== adhI S-(hydroxymethyl)glutathione dehydrogenase, Bordetella pertussis ==

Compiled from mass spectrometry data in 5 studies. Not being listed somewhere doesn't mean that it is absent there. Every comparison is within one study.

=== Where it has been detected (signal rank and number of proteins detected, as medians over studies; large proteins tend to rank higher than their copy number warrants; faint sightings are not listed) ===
* cultured cells | #350 of 1500 (4 studies, 270 to 610)

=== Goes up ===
* TCA-precipitated culture supernatant of Bordetella pertussis Tohama I grown in Stainer-Scholte medium | JN1 rplN 5'-UTR mutant vs wild type | 1.9× (n=3)
* Bordetella pertussis Tohama I cells grown in Stainer-Scholte medium | 50 mM MgSO4 modulating conditions vs non-modulating conditions, in wild type | 1.6× (n=5)

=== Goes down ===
* Bordetella pertussis Tohama I cultured in Steiner-Scholte medium | iron-depleted vs iron-replete medium, wild type | 2.4× (n=4)
* Bordetella pertussis Tohama I cells from batch bioreactor cultures in chemically defined Stainer-Scholte-derived medium | 18 h 45 min vs 12 h of batch culture | 2× (n=3)